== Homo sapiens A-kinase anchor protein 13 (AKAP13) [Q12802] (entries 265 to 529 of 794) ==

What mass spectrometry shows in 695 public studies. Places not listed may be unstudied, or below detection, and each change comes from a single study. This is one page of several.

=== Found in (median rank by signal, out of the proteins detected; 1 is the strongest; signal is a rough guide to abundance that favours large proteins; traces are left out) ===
* A549 cells (Homo sapiens with Human adenovirus C serotype 5)	#2700 of 5600 (1 study)
* VCaP cells	#3000 of 7100 (1 study)
* cancer cell lines	#3000 of 6900 (2 studies, 1500 to 4500)
* DKFZ-BT66 cells	#2700 of 5700 (1 study)
* SD-1 cells	#2700 of 5700 (1 study)
* Panc-1 cells	#2900 of 6600 (5 studies, 890 to 3300)
* colorectal cancer organoids	#2900 of 6200 (3 studies, 1300 to 3600)
* Huh7 cells	#3200 of 7500 (8 studies, middle half 2100 to 3900)
* Caco-2 cells (Homo sapiens with Severe acute respiratory syndrome coronavirus 2)	#2700 of 5200 (3 studies, 2000 to 2900)
* HCT116 cells	#3000 of 6500 (20 studies, middle half 2200 to 3400)
* neural progenitor cells	#2600 of 4900 (2 studies, 1300 to 3800)
* meibomian gland carcinoma cells	#2300 of 3800 (1 study)
* monocyte-derived mature dendritic cells (Homo sapiens with Human alphaherpesvirus 2)	#2300 of 3900 (1 study)
* breast tumor	#2600 of 4900 (3 studies, 1200 to 2600)
* Calu-3 cells	#3200 of 7400 (2 studies, 2700 to 3700)
* BT40 cells	#2500 of 4600 (1 study)
* LS174T cells	#2900 of 6000 (1 study)
* liver spheroids	#2900 of 5900 (1 study)
* TT cells	#3400 of 8100 (1 study)
* prostate tumor orthograft (Homo sapiens with Mus musculus)	#2100 of 3100 (1 study)
* low-grade serous ovarian carcinoma cell lines	#2800 of 5500 (1 study)
* SH-SY5Y cells	#3300 of 7500 (11 studies, middle half 2000 to 4000)
* dermal lymphatic endothelial cells	#2600 of 4600 (1 study)
* SEM cells	#3400 of 8100 (1 study)
* colorectal tumor	#3400 of 8000 (2 studies, 2800 to 4100)
* oral squamous cell carcinoma	#2600 of 4600 (1 study)
* coronary artery smooth muscle cells	#2400 of 4000 (1 study)
* retinal pigment epithelium	#3300 of 7100 (1 study)
* SK-MEL-147 cells	#3400 of 8000 (1 study)
* peripheral blood AML blasts	#2900 of 5500 (1 study)
* iPSC-derived macrophages	#2800 of 5300 (3 studies, 1600 to 3200)
* intestinal epithelial cell monolayers	#2900 of 5500 (1 study)
* vertebra bone marrow	#2900 of 5400 (1 study)
* lung microvascular endothelial cells	#2600 of 4600 (1 study)
* HEK293T cells	#3200 of 6700 (20 studies, middle half 2300 to 4300)
* choroid plexus organoids	#3100 of 6300 (1 study)
* A375 cells	#3200 of 6800 (7 studies, 2100 to 5000)
* PEO1 cells	#3100 of 6300 (1 study)
* colon goblet cells	#3200 of 6800 (1 study)
* skin tumor	#3200 of 6500 (1 study)
* JeKo-1 cells	#2900 of 5500 (1 study)
* NBL-S cells	#2500 of 3900 (1 study)
* SW480 cells	#3400 of 7200 (4 studies, 1900 to 5400)
* iPSC-derived astrocytes	#3300 of 6800 (4 studies, 2700 to 3600)
* HFF-1 cells	#3400 of 7200 (2 studies, 2700 to 4100)
* skin organoid epidermis	#3400 of 7100 (1 study)
* RCC4 cells	#3200 of 6300 (1 study)
* colon mucosa	#2800 of 4900 (1 study)
* NCI-H1975 cells	#3600 of 7900 (1 study)
* HT-29 cells	#3700 of 8300 (4 studies, 410 to 4600)
* SK-MEL-239 cells	#2800 of 4700 (1 study)
* transplanted colon organoids	#2800 of 4700 (1 study)
* H4 cells	#2900 of 5100 (1 study)
* AML blasts	#3100 of 5800 (2 studies, 2200 to 4000)
* kidney tubulointerstitium	#3400 of 6800 (1 study)
* kidney tubules	#2900 of 5000 (1 study)
* PNT1A cells	#3000 of 5300 (1 study)
* BLM cells	#3600 of 7700 (1 study)
* LX-2 cells	#3500 of 7300 (2 studies, 2800 to 4200)
* KM12 cells	#3100 of 5500 (2 studies, 2800 to 3300)
* skeletal muscle	#3000 of 5100 (1 study)
* HMC3 cells	#3800 of 8200 (1 study)
* Ewing sarcoma xenograft tumors (Homo sapiens with Mus musculus)	#3100 of 5600 (1 study)
* iPSC-derived cardiac cells	#3400 of 6800 (1 study)
* prefrontal cortex	#3000 of 5000 (2 studies, 340 to 5600)
* stem cell-derived cerebral organoids	#3100 of 5600 (1 study)
* liver sinusoidal endothelial cells	#3500 of 6800 (1 study)
* colon organoids	#3100 of 5400 (2 studies, 2000 to 4200)
* neural stem cells	#3900 of 8400 (2 studies, 3700 to 4000)
* HepG2 cells	#3700 of 7700 (11 studies, middle half 3000 to 4800)
* MOLT-4 cells	#3200 of 5600 (2 studies, 2800 to 3500)
* cerebral organoids	#3500 of 6800 (5 studies, 880 to 4200)
* A549-ACE2 cells (Homo sapiens with Severe acute respiratory syndrome-related coronavirus)	#3200 of 5700 (1 study)
* cholangiocytes	#3700 of 7500 (1 study)
* peripheral blood leukemia cells	#3200 of 5600 (3 studies, 3000 to 3200)
* mammary epithelial and breast cancer cell lines	#2800 of 4300 (1 study)
* BeWo b30 cells	#2700 of 4000 (1 study)
* aortic endothelial cells	#3300 of 6100 (2 studies, 2200 to 4500)
* AML cells	#3300 of 6000 (1 study)
* HEK293 cells	#3600 of 7100 (27 studies, middle half 2400 to 4100)
* GP2d cells	#3400 of 6200 (1 study)
* MM.1S cells	#3300 of 6100 (6 studies, 1400 to 4500)
* iPSC-derived endothelial cells	#3500 of 6700 (1 study)
* exocrine pancreas	#3300 of 5800 (2 studies, 3200 to 3300)
* brain microvascular endothelial cells	#3100 of 5100 (4 studies, 2400 to 3400)
* KURAMOCHI cells	#3100 of 5100 (1 study)
* coronary artery endothelial cells	#3000 of 4800 (2 studies, 2700 to 3200)
* A673 cells	#3300 of 5900 (2 studies, 2600 to 4000)
* dermal fibroblasts	#3400 of 6200 (4 studies, 1400 to 5700)
* HK-2 cells (Homo sapiens with Severe acute respiratory syndrome coronavirus 2)	#2900 of 4300 (1 study)
* H441 cells	#3800 of 7700 (2 studies, 3400 to 4300)
* aortic smooth muscle cells	#3200 of 5300 (1 study)
* exocrine pancreas parenchyma	#3400 of 5900 (1 study)
* pluripotent stem cell-derived neurons	#2800 of 4100 (1 study)
* HUVEC	#3800 of 7500 (4 studies, 2100 to 4700)
* PC-3 cells	#3800 of 7500 (5 studies, 2600 to 4300)
* pancreatic cancer cells	#3700 of 7000 (2 studies, 2800 to 4600)
* SK-N-BE(2) cells (Homo sapiens with Human alphaherpesvirus 3)	#3300 of 5600 (1 study)
* liver	#3200 of 5100 (4 studies, 3000 to 3300)
* U-87 MG cells	#4000 of 7900 (2 studies, 2400 to 5500)
* HBEC3-KT cells	#3000 of 4600 (1 study)
* adrenal gland	#3700 of 6900 (2 studies, 3300 to 4200)
* bone marrow mesenchymal stromal cells	#3400 of 5800 (1 study)
* ovarian carcinoma	#3000 of 4400 (1 study)
* induced neurons	#3900 of 7600 (3 studies, 2400 to 4700)
* medulloblastoma	#4000 of 7700 (2 studies, 2800 to 5100)
* OCI-AML5 cells	#3500 of 5900 (1 study)
* NIH:OVCAR-3 cells	#3200 of 4900 (1 study)
* intestinal organoid monolayers (Homo sapiens with microbial community)	#3600 of 6300 (1 study)
* heart	#2900 of 4200 (1 study)
* lung endothelial cells	#4200 of 8500 (1 study)
* myocardium	#3500 of 6000 (1 study)
* KG-1a cells	#3500 of 6000 (1 study)
* HFF-1 cells (Homo sapiens with Human betaherpesvirus 5)	#3300 of 5100 (1 study)
* CaOV3 cells	#3300 of 5000 (1 study)
* HPAF-II cells	#3200 of 4900 (1 study)
* hepatic stellate cells	#3700 of 6400 (1 study)
* SK-MEL-2 cells	#4100 of 8000 (1 study)
* prostate cancer cells	#4200 of 8400 (2 studies, 3700 to 4800)
* DLD-1 cells	#4400 of 8900 (3 studies, 3400 to 4600)
* OCI-AML3 cells	#3600 of 6000 (1 study)
* enteroids	#3700 of 6300 (1 study)
* tumor pericytes	#3500 of 5600 (1 study)
* Jurkat cells	#4100 of 7500 (5 studies, 790 to 4900)
* JHOC-5 cells	#3900 of 6900 (2 studies, 2500 to 5400)
* PSN1 cells	#4500 of 8900 (1 study)
* cardiac endothelial cells	#4400 of 8400 (1 study)
* pancreatic stroma	#3500 of 5300 (1 study)
* prostate cancer organoids	#4000 of 7100 (1 study)
* OVCAR-3 cells	#4500 of 8700 (2 studies, 4100 to 4800)
* kidney endothelial cells	#4400 of 8500 (1 study)
* gastric cancer cell lines	#4200 of 7500 (1 study)
* blood outgrowth endothelial cells	#4400 of 8300 (1 study)
* U2OS cells	#4200 of 7500 (8 studies, middle half 3500 to 4800)
* MEG-01 cells	#4200 of 7300 (2 studies, 4000 to 4500)
* NT2-D1 cells	#3500 of 5000 (1 study)
* A431 cells	#4400 of 8000 (2 studies, 3600 to 5200)
* Flp-In T-REx 293 cells	#4500 of 8300 (1 study)
* SK-N-BE(2) cells	#4000 of 6600 (2 studies, 3300 to 4700)
* Ishikawa cells	#4100 of 6800 (1 study)
* brain endothelial cells	#4600 of 8500 (1 study)
* kidney cortex	#3900 of 6200 (1 study)
* VL-17A cells	#3900 of 6100 (1 study)
* synovial fibroblasts	#3900 of 6000 (1 study)
* sperm	#4100 of 6800 (2 studies, 2800 to 5500)
* SET-2 cells	#3900 of 5900 (1 study)
* LP-1 cells	#4500 of 8100 (1 study)
* KYSE-270 cells	#4600 of 8300 (1 study)
* EA.hy926 cells	#4500 of 7900 (2 studies, 4400 to 4600)
* PL-21 cells	#3800 of 5700 (1 study)
* ME-1 cells	#3900 of 5800 (1 study)
* endothelial colony forming cells	#4600 of 8300 (1 study)
* microglia	#4400 of 7200 (1 study)
* EOL-1 cells	#3900 of 5900 (1 study)
* leukemic stem/progenitor cells	#4600 of 7800 (1 study)
* vertebra	#3900 of 5700 (1 study)
* NB4 cells	#4000 of 6000 (1 study)
* BE(2)-C cells	#4500 of 7400 (1 study)
* liver endothelial cells	#4800 of 8400 (1 study)
* KG-1 cells	#4100 of 6000 (1 study)
* HUVEC-CS cells	#4000 of 5900 (1 study)
* OPM-2 cells	#4700 of 8100 (1 study)
* Mono-Mac-6 cells	#4000 of 6000 (1 study)
* mobilized peripheral blood CD34+ cells	#4800 of 8300 (1 study)
* MelJuSo cells	#4300 of 6700 (1 study)
* iPSC-derived dopaminergic neurons	#5000 of 8800 (1 study)
* liver metastasis	#4500 of 7000 (1 study)
* K562 cells	#4900 of 8100 (1 study)
* lymphoma cell lines	#5100 of 9100 (1 study)
* HMy2.C1R cells	#4800 of 7700 (1 study)
* OV81.2 cells	#4600 of 7200 (1 study)
* articular chondrocytes	#4600 of 7200 (1 study)
* QBI-293 cells	#4700 of 7000 (1 study)
* DAOY cells	#4800 of 7000 (1 study)
* medulloblastoma tumor	#5200 of 8300 (1 study)
* MIA PaCa-2 cells	#4800 of 6900 (2 studies, 4700 to 4800)
* trophectoderm-like cells	#5300 of 8600 (1 study)
* EBC-1 cells	#4800 of 7100 (1 study)

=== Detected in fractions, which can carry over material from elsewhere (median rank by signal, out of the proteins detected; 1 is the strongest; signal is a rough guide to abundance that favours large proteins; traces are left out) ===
* virions (Zaire ebolavirus with Homo sapiens)	#55 of 3300 (1 study)
* JEG-3 cells, extracellular vesicles	#100 of 1600 (1 study)
* fibroblasts, cytosol	#300 of 6100 (1 study)
* fibroblasts, cytosol (Homo sapiens with Murine respirovirus)	#320 of 5900 (1 study)
* fibroblasts, organelles (Homo sapiens with Murine respirovirus)	#350 of 6700 (1 study)
* fibroblasts, organelles	#350 of 6700 (1 study)
* caudate nucleus, extracellular vesicles	#120 of 840 (1 study)
* prefrontal cortex, extracellular vesicles	#180 of 820 (1 study)
* JEG-3 cells, extracellular vesicles (Homo sapiens with Zika virus)	#290 of 1600 (1 study)
* Huh7 cells, cytoplasm	#710 of 5700 (1 study)
* MCF-12F cells, mitochondria	#450 of 2100 (1 study)
* HCT116 cells, mitochondria	#520 of 2700 (1 study)
* MDA-MB-231 cells, mitochondria	#460 of 2100 (1 study)
* T47D cells, mitochondria	#500 of 2100 (1 study)
* fibroblasts, nucleus	#1100 of 6600 (1 study)
* fibroblasts, nucleus (Homo sapiens with Murine respirovirus)	#1200 of 6600 (1 study)

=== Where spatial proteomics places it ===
* cytosol, including cytoskeleton	HCC827 cells, MCF7 cells, NCI-H322 cells

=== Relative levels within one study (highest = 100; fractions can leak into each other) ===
* MDA-MB-157 cells 100, BT-20 cells 100, SUM149PT cells 81, MCF7 cells 78, down to T47D cells 54
* HCC1599 cells 100, BT-549 cells 80, MDA-MB-231 cells 74, MDA-MB-468 cells 73, down to MDA-MB-453 cells 49
* HT-29 cells 100, induced pluripotent stem cells 69, RKO cells 39
* SD-1 cells 100, OCI-AML5 cells 58, KG-1a cells 56, OCI-AML3 cells 55, down to MV4-11 cells 14
* RPMI-7951 cells 100, A375 cells 83, SK-MEL-1 cells 69, SK-MEL-3 cells 63, down to SH-4 cells 35
* COG-LL-394h cells 100, TALL-104 cells 98, MN-60 cells 91, COG-LL-356h cells 85, down to DND-41 cells 28
* COR-L24 cells 100, SU.86.86 cells 84, TT cells 71, KYSE-270 cells 30
* CAL-33 cells 100, SK-N-AS cells 59, HEK293T cells 46, Jurkat cells 21
* LPS141 cells 100, NCI-H2030 cells 80, MCF7 cells 52, SK-MEL-147 cells 44, down to Jurkat cells 26
* AsPC-1 cells 100, PANC-1 cells 85, SW1990 cells 36, HPAC cells 29, down to MIA PaCa-2 cells 4
* A549 cells 100, GAMG cells 84, HEK293 cells 27, MCF7 cells 18, down to Jurkat cells 4
* fractions of neural stem cells: cytosol 100, whole 81, nucleus 34

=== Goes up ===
* dexamethasone (1 µM, 48 h) vs untreated [human A549 lung adenocarcinoma cells]: 1.9× (n=4)
* osteogenic induction for 14 days vs growth medium (day 0), mock control cells [human ASC/TERT1 adipose-derived mesenchymal stem cells carrying an empty vector]: 1.5× (n=3)
* osteogenic induction for 14 days vs growth medium (day 0), control shRNA cells [human ASC/TERT1 adipose-derived mesenchymal stem cells carrying a control shRNA vector]: 1.7× (n=3)
* 24 h after induction vs uninduced, both DMSO vehicle [chromatin fraction of human BLaER1 cells]: 2.5× (n=3)
* SARS-CoV-2 infection (24 h) vs mock [human Calu-3 cells]: 1.3× (n=3)
* neoplastic parenchyma vs histologically healthy acinar parenchyma [microdissected parenchymal regions of pancreas from pancreatic ductal adenocarcinoma patients]: 1.7× (n=9)
* 5 µM FRB44 vs untreated [patient-derived GNS166 glioma stem cells cultured as adherent neural stem cell cultures]: 1.8× (n=4)
* 5 µM FRB56 vs untreated [patient-derived GNS166 glioma stem cells cultured as adherent neural stem cell cultures]: 1.8× (n=4)
* CSC-enriched spheroids in serum-free 3D culture vs adherent parental cells in serum-containing medium [human HCT116 colorectal cancer cells]: 2.2× (n=3)
* chronic heat stress 39 °C for 1 day vs 37 °C, wild type [human HEK293T cells]: 1.6× (n=3)
* chronic heat stress 39 °C for 4 days vs 37 °C, wild type [human HEK293T cells]: 1.6× (n=3)
* iPSC 201B7 vs parental dermal fibroblasts [human induced pluripotent stem cells 201B7 vs human dermal fibroblasts HDF1388 in culture]: 1.9× (n=3)
* day 60 vs day 5 of maturation, wild type [human iPSC-derived cardiomyocytes]: 2.4× (n=3)
* day 60 vs day 5 of maturation, cTnC D65A mutant [human iPSC-derived cardiomyocytes]: 2.5× (n=3)
* day 4 of differentiation vs day 0 iPSCs [human Ff-I01 iPSCs differentiated into hepatocyte-like cells in 2D culture]: 2.8× (n=2)
* day 9 of differentiation vs day 0 iPSCs [human Ff-I01 iPSCs differentiated into hepatocyte-like cells in 2D culture]: 1.5× (n=3)
* day 11 of differentiation vs day 0 iPSCs [human Ff-I01 iPSCs differentiated into hepatocyte-like cells in 2D culture]: 1.3× (n=3)
* differentiation day 4 (96 h) vs proliferating myoblasts (day -1) [immortalized human KM155C25 skeletal muscle satellite cells]: 1.3× (n=3)
* hepatocellular carcinoma tumor vs adjacent non-tumor tissue [liver tissue from patients with hepatocellular carcinoma]: 2.7× (n=124)
* FGF2 (24 h) vs control [human MCF-7 breast cancer cells]: 3× (n=3)
* FGF4 (24 h) vs control [human MCF-7 breast cancer cells]: 2.6× (n=3)
* palbociclib (7 days) vs DMSO, in serum-containing medium [human MDA-MB-231 breast cancer cells]: 1.4× (n=2)
* radioresistant vs parental (radiosensitive) [human MDA-MB-231 triple-negative breast cancer cells]: 2× (n=3)
* M1 polarization (LPS + IFN-gamma) vs M2 polarization (IL-4 + IL-13) [in vitro polarized macrophages derived from blood monocytes of healthy donors]: 1.8× (n=3)
* 5 uM brequinar (7 days) vs DMSO [human PaTu-8902 pancreatic cancer cells]: 2.2× (n=3)
* compound T (48 h) vs DMSO [human PC3 cells]: 1.6× (n=3)
* differentiated vs undifferentiated, wild type [human SH-SY5Y neuroblastoma cells]: 2× (n=3)
* differentiation for 10 days vs undifferentiated, wild type [human SH-SY5Y neuroblastoma cells]: 1.6× (n=3)
* 500 nM decitabine vs untreated [human SKOV3-IP1 ovarian cancer cells]: 1.9× (n=3)
* MZ1-resistant vs parental [human SUM159 breast cancer cells]: 1.7× (n=4)
* prostratin vs untreated [human U937 promonocytic cells]: 1.5× (n=3)

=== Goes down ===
* 22Rv1 prostate cancer cells vs benign RWPE-1 cells, both in MEM [human 22Rv1 prostate cancer cells vs human RWPE-1 benign prostate epithelial cells]: 3× (n=3)
* BRAF-inhibitor-resistant A375R vs parental A375, both DMSO-treated [BRAF-inhibitor-resistant human A375R melanoma cells selected with PLX4032 vs human A375 melanoma cells]: 1.5× (n=4)
* PR8 wild-type influenza A virus infection vs mock [human A549 cells]: 1.7× (n=6)
* PR8 virus with NS1 F103/M106 infection vs mock [human A549 cells]: 1.7× (n=6)
* PRDX6 knockdown vs control siRNA [human A549 lung carcinoma cells]: 3.9× (n=3)
* 4 Gy ionizing radiation vs unirradiated, both control siRNA [human A549 lung carcinoma cells]: 4.7× (n=3)
* EBV infection (2 days) vs uninfected [primary B cells isolated from human peripheral blood and cultured]: 1.4× (n=3)
* EBV infection (4 days) vs uninfected [primary B cells isolated from human peripheral blood and cultured]: 1.9× (n=3)
* EBV infection (7 days) vs uninfected [primary B cells isolated from human peripheral blood and cultured]: 1.8× (n=3)
* EBV infection (14 days) vs uninfected [primary B cells isolated from human peripheral blood and cultured]: 1.9× (n=3)
* EBV infection (28 days) vs uninfected [primary B cells isolated from human peripheral blood and cultured]: 2× (n=3)
* ARDS vs healthy control [sorted CD14++CD16- classical blood monocytes of adults]: 3.5× (n=4)
* BT-549 triple-negative breast cancer cells vs non-tumorigenic MCF-10A cells [human BT-549 breast cancer cells vs human MCF-10A breast epithelial cells]: 2.1× (n=9)
* RS-35d (20 µM, 24 h) vs DMSO vehicle [human BxPC-3 pancreatic ductal adenocarcinoma cells]: 2.2× (n=3)
* cortical organoids (IDMA medium) vs undifferentiated iPSCs [10-week cortical organoids differentiated from human induced pluripotent stem cells vs human induced pluripotent stem cells (UCLiOO017-A-1 line)]: 2.8× (n=3)
* Barrett's esophagus vs normal esophagus [esophageal biopsies from humans]: 4.1× (n=5)
* hypoxia (1% O2, 1 week) vs normoxia (21% O2) [human HEK293 wild-type cells]: 1.6× (n=3)
* miR-34a vs negative control siRNA [human HEK293T cells]: 1.4× (n=5)
* abasic-modified miR-34a vs negative control siRNA [human HEK293T cells]: 1.5× (n=5)
* MARCHF6 knockout vs non-targeting control [human HEK293T cells]: 1.4× (n=3)
* narciclasine (24 h) vs DMSO [human HMC3 microglial cells]: 1.7× (n=3)
* MERS-CoV infection (24 h) vs mock [human Huh7 hepatoma cells]: 1.3× (n=3)
* Inflachromene (5 days) vs untreated [proliferative early-passage human IMR90 lung fibroblasts]: 1.5× (n=3)
* Ngn2-induced neurons (18 days) vs hiPSCs [human hiPSC-derived Ngn2-induced neurons vs human hiPSCs]: 2.1× (n=2)
* day 2 vs day 0 of neuronal differentiation [H9 human embryonic stem cells differentiating into induced neurons by NGN2 induction]: 1.4× (n=2)
* day 14 of neuronal induction vs undifferentiated iPSCs [human iPSC-derived cells carrying doxycycline-inducible NGN2, cultured feeder-free]: 1.9× (n=3)
* day 14 of neuronal differentiation vs undifferentiated iPSCs [human KOLF2.1J iPSCs differentiated into neurons in culture]: 2.5× (n=5)